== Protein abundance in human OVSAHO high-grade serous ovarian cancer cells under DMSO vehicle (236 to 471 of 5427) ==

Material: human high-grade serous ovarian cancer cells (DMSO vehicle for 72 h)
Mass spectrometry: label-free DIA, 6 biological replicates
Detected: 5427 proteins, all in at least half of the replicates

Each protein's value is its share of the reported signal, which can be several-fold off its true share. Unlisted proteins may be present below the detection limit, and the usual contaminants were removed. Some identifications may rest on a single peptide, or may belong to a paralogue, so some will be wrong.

RPS5 (Small ribosomal subunit protein uS7): 670 ppm; SSR1 (Translocon-associated protein subunit alpha): 670 ppm; EIF4A1 (Eukaryotic initiation factor 4A-I): 660 ppm; COX6B1 (Cytochrome c oxidase subunit 6B1): 660 ppm; RPL24 (Large ribosomal subunit protein eL24): 660 ppm; HNRNPL (Heterogeneous nuclear ribonucleoprotein L): 660 ppm; MATR3 (Matrin-3): 650 ppm; DDX5 (Probable ATP-dependent RNA helicase DDX5): 650 ppm; SIPA1 (Signal-induced proliferation-associated protein 1): 650 ppm; H1-4 (Histone H1.4): 640 ppm; RPL23 (Large ribosomal subunit protein uL14): 640 ppm; NACA4P (Putative nascent polypeptide-associated complex subunit alpha-like protein): 640 ppm; RPL9 (Large ribosomal subunit protein uL6): 640 ppm; SRSF1 (Serine/arginine-rich splicing factor 1): 640 ppm.
PAICS (Bifunctional phosphoribosylaminoimidazole carboxylase/phosphoribosylaminoimidazole succinocarboxamide synthetase): 630 ppm; CTSD (Cathepsin D): 630 ppm; SFPQ (Splicing factor, proline- and glutamine-rich): 630 ppm; AHNAK (Neuroblast differentiation-associated protein AHNAK): 630 ppm; PPA1 (Inorganic pyrophosphatase): 630 ppm; H3-7 (Histone H3-7): 630 ppm; RPLP1 (Large ribosomal subunit protein P1): 620 ppm; ANP32A (Acidic leucine-rich nuclear phosphoprotein 32 family member A): 620 ppm; RPS15A (Small ribosomal subunit protein uS8): 620 ppm; MAP4 (Microtubule-associated protein 4): 620 ppm; ILF3 (Interleukin enhancer-binding factor 3): 620 ppm; CCT3 (T-complex protein 1 subunit gamma): 610 ppm; CAPZB (F-actin-capping protein subunit beta): 610 ppm; DNAJB1 (DnaJ homolog subfamily B member 1): 610 ppm.
PLP2 (Proteolipid protein 2): 600 ppm; APEX1 (DNA repair nuclease/redox regulator APEX1): 600 ppm; H2AC21 (Histone H2A type 2-B): 600 ppm; MRPL12 (Large ribosomal subunit protein bL12m): 600 ppm; COX5B (Cytochrome c oxidase subunit 5B, mitochondrial): 590 ppm; NAP1L1 (Nucleosome assembly protein 1-like 1): 590 ppm; PSMA7 (Proteasome subunit alpha type-7): 590 ppm; COX5A (Cytochrome c oxidase subunit 5A, mitochondrial): 590 ppm; LMNB2 (Lamin-B2): 590 ppm; RDX (Radixin): 580 ppm; KRT18 (Keratin, type I cytoskeletal 18): 580 ppm; NASP (Nuclear autoantigenic sperm protein): 580 ppm; CAPZA1 (F-actin-capping protein subunit alpha-1): 580 ppm; CLNS1A (Methylosome subunit pICln): 570 ppm.
SSB (Lupus La protein): 570 ppm; SF3B2 (Splicing factor 3B subunit 2): 560 ppm; EIF4H (Eukaryotic translation initiation factor 4H): 560 ppm; PRDX3 (Thioredoxin-dependent peroxide reductase, mitochondrial): 560 ppm; RPS17 (Small ribosomal subunit protein eS17): 560 ppm; SRSF2 (Serine/arginine-rich splicing factor 2): 560 ppm; FABP5 (Fatty acid-binding protein 5): 550 ppm; KRT8 (Keratin, type II cytoskeletal 8): 550 ppm; RPL14 (Large ribosomal subunit protein eL14): 550 ppm; EWSR1 (RNA-binding protein EWS): 540 ppm; DDX21 (Nucleolar RNA helicase 2): 540 ppm; HMGB3 (High mobility group protein B3): 540 ppm; CCT8 (T-complex protein 1 subunit theta): 540 ppm; RPL15 (Large ribosomal subunit protein eL15): 530 ppm.
PTMA (Prothymosin alpha): 530 ppm; ANXA6 (Annexin A6): 530 ppm; DHX9 (ATP-dependent RNA helicase A): 530 ppm; RCN1 (Reticulocalbin-1): 530 ppm; ATOX1 (Copper transport protein ATOX1): 530 ppm; TLN1 (Talin-1): 530 ppm; SNRPD2 (Small nuclear ribonucleoprotein Sm D2): 520 ppm; TALDO1 (Transaldolase): 520 ppm; MTPN (Myotrophin): 520 ppm; FKBP1A (Peptidyl-prolyl cis-trans isomerase FKBP1A): 520 ppm; M0QYT0 (RRM domain-containing protein): 520 ppm; RAC1 (Ras-related C3 botulinum toxin substrate 1): 510 ppm; EIF2S2 (Eukaryotic translation initiation factor 2 subunit 2): 510 ppm; EIF2S1 (Eukaryotic translation initiation factor 2 subunit 1): 500 ppm.
PEBP1 (Phosphatidylethanolamine-binding protein 1): 500 ppm; KHSRP (Far upstream element-binding protein 2): 500 ppm; SLC25A5 (ADP/ATP translocase 2): 500 ppm; H2AX (Histone H2AX): 500 ppm; RAB7A (Ras-related protein Rab-7a): 500 ppm; SSBP1 (Single-stranded DNA-binding protein, mitochondrial): 490 ppm; RALY (RNA-binding protein Raly): 490 ppm; TMPO (Lamina-associated polypeptide 2, isoform alpha): 490 ppm; NPC2 (NPC intracellular cholesterol transporter 2): 490 ppm; YBX1 (Y-box-binding protein 1): 490 ppm; ALDOC (Fructose-bisphosphate aldolase C): 490 ppm; KHDRBS1 (KH domain-containing, RNA-binding, signal transduction-associated protein 1): 480 ppm; ANXA11 (Annexin A11): 480 ppm; RPL36AL (Ribosomal protein eL42-like): 480 ppm.
HNRNPUL2 (Heterogeneous nuclear ribonucleoprotein U-like protein 2): 480 ppm; RPS26 (Small ribosomal subunit protein eS26): 480 ppm; GDI2 (Rab GDP dissociation inhibitor beta): 480 ppm; RPS21 (Small ribosomal subunit protein eS21): 480 ppm; GLO1 (Lactoylglutathione lyase): 470 ppm; RPL34 (Large ribosomal subunit protein eL34): 470 ppm; NUCKS1 (Nuclear ubiquitous casein and cyclin-dependent kinase substrate 1): 470 ppm; CRIP1 (Cysteine-rich protein 1): 470 ppm; TCP1 (T-complex protein 1 subunit alpha): 470 ppm; LARP1 (La-related protein 1): 470 ppm; ESYT1 (Extended synaptotagmin-1): 470 ppm; GLRX3 (Glutaredoxin-3): 470 ppm; LASP1 (LIM and SH3 domain protein 1): 460 ppm; HNRNPAB (Heterogeneous nuclear ribonucleoprotein A/B): 460 ppm.
RPL10A (Large ribosomal subunit protein uL1): 460 ppm; RPL5 (Large ribosomal subunit protein uL18): 460 ppm; BCAP31 (B-cell receptor-associated protein 31): 460 ppm; CLTC (Clathrin heavy chain 1): 460 ppm; ATP1A1 (Sodium/potassium-transporting ATPase subunit alpha-1): 460 ppm; PABPC1 (Polyadenylate-binding protein 1): 460 ppm; HNRNPA0 (Heterogeneous nuclear ribonucleoprotein A0): 450 ppm; SRSF4 (Serine/arginine-rich splicing factor 4): 450 ppm; CSE1L (Exportin-2): 450 ppm; NACA (Nascent polypeptide-associated complex subunit alpha, muscle-specific form): 450 ppm; CCDC6 (Coiled-coil domain-containing protein 6): 440 ppm; ACAT1 (Acetyl-CoA acetyltransferase, mitochondrial): 440 ppm; PSME2 (Proteasome activator complex subunit 2): 440 ppm; KRT7 (Keratin, type II cytoskeletal 7): 440 ppm.
TKT (Transketolase): 440 ppm; LGALS3BP (Galectin-3-binding protein): 440 ppm; NOLC1 (Nucleolar and coiled-body phosphoprotein 1): 440 ppm; SRSF7 (Serine/arginine-rich splicing factor 7): 440 ppm; HMMR (Hyaluronan mediated motility receptor): 430 ppm; RPS7 (Small ribosomal subunit protein eS7): 430 ppm; ETFB (Electron transfer flavoprotein subunit beta): 430 ppm; G3BP2 (Ras GTPase-activating protein-binding protein 2): 430 ppm; DLD (Dihydrolipoyl dehydrogenase, mitochondrial): 430 ppm; LUC7L2 (Putative RNA-binding protein Luc7-like 2): 420 ppm; ERP29 (Endoplasmic reticulum resident protein 29): 420 ppm; F8W031 (DUF3456 domain-containing protein): 420 ppm; RAB40C (Ras-related protein Rab-40C): 420 ppm; CCT4 (T-complex protein 1 subunit delta): 420 ppm.
CCT5 (T-complex protein 1 subunit epsilon): 410 ppm; LSM3 (U6 snRNA-associated Sm-like protein LSm3): 410 ppm; PCBD1 (Pterin-4-alpha-carbinolamine dehydratase): 410 ppm; CAP1 (Adenylyl cyclase-associated protein 1): 410 ppm; UEVLD (Ubiquitin-conjugating enzyme E2 variant 3): 410 ppm, detected in 5 of 6; AIFM1 (Apoptosis-inducing factor 1, mitochondrial): 410 ppm; RACK1 (Small ribosomal subunit protein RACK1): 410 ppm; PCBP1 (Poly(rC)-binding protein 1): 410 ppm; TRIR (Telomerase RNA component interacting RNase): 400 ppm; ACADM (Medium-chain specific acyl-CoA dehydrogenase, mitochondrial): 400 ppm; SH3BGRL3 (SH3 domain-binding glutamic acid-rich-like protein 3): 400 ppm; PPIF (Peptidyl-prolyl cis-trans isomerase F, mitochondrial): 400 ppm; DDX17 (Probable ATP-dependent RNA helicase DDX17): 400 ppm; AARS1 (Alanine--tRNA ligase, cytoplasmic): 390 ppm.
RPL10 (Large ribosomal subunit protein uL16): 390 ppm; PHB2 (Prohibitin-2): 390 ppm; NANS (N-acetylneuraminate-9-phosphate synthase): 390 ppm; TUFM (Elongation factor Tu, mitochondrial): 390 ppm; RRBP1 (Ribosome-binding protein 1): 390 ppm; HDGFL2 (Hepatoma-derived growth factor-related protein 2): 390 ppm; NIPAL4 (Magnesium transporter NIPA4): 380 ppm; ARHGDIA (Rho GDP-dissociation inhibitor 1): 380 ppm; SARNP (SAP domain-containing ribonucleoprotein): 380 ppm; NUDC (Nuclear migration protein nudC): 380 ppm; PRAF2 (PRA1 family protein 2): 380 ppm; TUBA3C/TUBA3D (Tubulin alpha-3C chain): 380 ppm; ILF2 (Interleukin enhancer-binding factor 2): 380 ppm; CACYBP (Calcyclin-binding protein): 380 ppm.
RPL30 (Large ribosomal subunit protein eL30): 380 ppm; PRDX4 (Peroxiredoxin-4): 370 ppm; AFAP1L2 (Actin filament-associated protein 1-like 2): 370 ppm; SUMO2 (Small ubiquitin-related modifier 2): 370 ppm; IMPDH2 (Inosine-5'-monophosphate dehydrogenase 2): 370 ppm; COX4I1 (Cytochrome c oxidase subunit 4 isoform 1, mitochondrial): 370 ppm; CDC42 (Cell division control protein 42 homolog): 370 ppm; NAP1L4 (Nucleosome assembly protein 1-like 4): 370 ppm; HSD17B10 (3-hydroxyacyl-CoA dehydrogenase type-2): 370 ppm; CALM1/CALM2/CALM3 (Calmodulin-1): 370 ppm; LMAN2 (Vesicular integral-membrane protein VIP36): 370 ppm; PARP1 (Poly [ADP-ribose] polymerase 1): 370 ppm; MKI67 (Proliferation marker protein Ki-67): 360 ppm; C1QBP (Complement component 1 Q subcomponent-binding protein, mitochondrial): 360 ppm.
DCTN2 (Dynactin subunit 2): 360 ppm; EIF5B (Eukaryotic translation initiation factor 5B): 360 ppm; HYOU1 (Hypoxia up-regulated protein 1): 360 ppm; SKP1 (S-phase kinase-associated protein 1): 360 ppm; YWHAQ (14-3-3 protein theta): 360 ppm; PPP2CB (Serine/threonine-protein phosphatase 2A catalytic subunit beta isoform): 360 ppm; CLTB (Clathrin light chain B): 350 ppm; FKBP2 (Peptidyl-prolyl cis-trans isomerase FKBP2): 350 ppm; IQGAP1 (Ras GTPase-activating-like protein IQGAP1): 350 ppm; NUMA1 (Nuclear mitotic apparatus protein 1): 350 ppm; ATP5F1C (ATP synthase F(1) complex subunit gamma, mitochondrial): 350 ppm; MAGT1 (Dolichyl-diphosphooligosaccharide--protein glycosyltransferase subunit MAGT1): 350 ppm; BCAM (Basal cell adhesion molecule): 350 ppm; RSL1D1 (Ribosomal L1 domain-containing protein 1): 350 ppm.
TFAM (Transcription factor A, mitochondrial): 350 ppm; PGD (6-phosphogluconate dehydrogenase, decarboxylating): 350 ppm; EPRS1 (Bifunctional glutamate/proline--tRNA ligase): 350 ppm; CAPRIN1 (Caprin-1): 350 ppm; ATIC (Bifunctional purine biosynthesis protein ATIC): 340 ppm; GNG12 (Guanine nucleotide-binding protein G(I)/G(S)/G(O) subunit gamma-12): 340 ppm; ATP5F1D (ATP synthase F(1) complex subunit delta, mitochondrial): 340 ppm; CMPK1 (UMP-CMP kinase): 340 ppm; HMGN1 (Non-histone chromosomal protein HMG-14): 340 ppm; RAB11B (Ras-related protein Rab-11B): 340 ppm; SHMT2 (Serine hydroxymethyltransferase, mitochondrial): 340 ppm; ANP32B (Acidic leucine-rich nuclear phosphoprotein 32 family member B): 340 ppm; CNDP2 (Cytosolic non-specific dipeptidase): 340 ppm; TARS1 (Threonine--tRNA ligase 1, cytoplasmic): 340 ppm.
CCT6A (T-complex protein 1 subunit zeta): 340 ppm; RPN1 (Dolichyl-diphosphooligosaccharide--protein glycosyltransferase subunit 1): 340 ppm; XRCC5 (X-ray repair cross-complementing protein 5): 340 ppm; PDCD5 (Programmed cell death protein 5): 330 ppm; RPS10 (Small ribosomal subunit protein eS10): 330 ppm; TBCA (Tubulin-specific chaperone A): 330 ppm; APMAP (Adipocyte plasma membrane-associated protein): 330 ppm; SCCPDH (Saccharopine dehydrogenase-like oxidoreductase): 330 ppm; CHCHD3 (MICOS complex subunit MIC19): 330 ppm; EIF4B (Eukaryotic translation initiation factor 4B): 330 ppm; LARS1 (Leucine--tRNA ligase, cytoplasmic): 320 ppm; HADHB (Trifunctional enzyme subunit beta, mitochondrial): 320 ppm; RPS28 (Small ribosomal subunit protein eS28): 320 ppm; RPS27L (Ribosomal protein eS27-like): 320 ppm.
CCT7 (T-complex protein 1 subunit eta): 320 ppm; PFDN2 (Prefoldin subunit 2): 320 ppm; RAB43 (Ras-related protein Rab-43): 310 ppm; GLUD1 (Glutamate dehydrogenase 1, mitochondrial): 310 ppm; RPL28 (Large ribosomal subunit protein eL28): 310 ppm; HNRNPDL (Heterogeneous nuclear ribonucleoprotein D-like): 310 ppm; THRAP3 (Thyroid hormone receptor-associated protein 3): 310 ppm; FBXO2 (F-box only protein 2): 310 ppm; HNRNPR (Heterogeneous nuclear ribonucleoprotein R): 310 ppm; EIF4G1 (Eukaryotic translation initiation factor 4 gamma 1): 310 ppm; RPS27 (Small ribosomal subunit protein eS27): 310 ppm; CSTB (Cystatin-B): 310 ppm; ASNS (Asparagine synthetase [glutamine-hydrolyzing]): 310 ppm; DEK (Protein DEK): 310 ppm.
K7EQZ3 (Kunitz-type protease inhibitor 2): 310 ppm; DBN1 (Drebrin): 310 ppm; EIF3C (Eukaryotic translation initiation factor 3 subunit C): 300 ppm; CYCS (Cytochrome c): 300 ppm; TXNDC17 (Thioredoxin domain-containing protein 17): 300 ppm; LAMP1 (Lysosome-associated membrane glycoprotein 1): 300 ppm; H3-3A (Histone H3.3): 300 ppm; YARS1 (Tyrosine--tRNA ligase, cytoplasmic): 300 ppm; HSD17B4 (Peroxisomal multifunctional enzyme type 2): 300 ppm; CUTA (Protein CutA): 300 ppm; RUVBL2 (RuvB-like 2): 290 ppm; EIF3G (Eukaryotic translation initiation factor 3 subunit G): 290 ppm.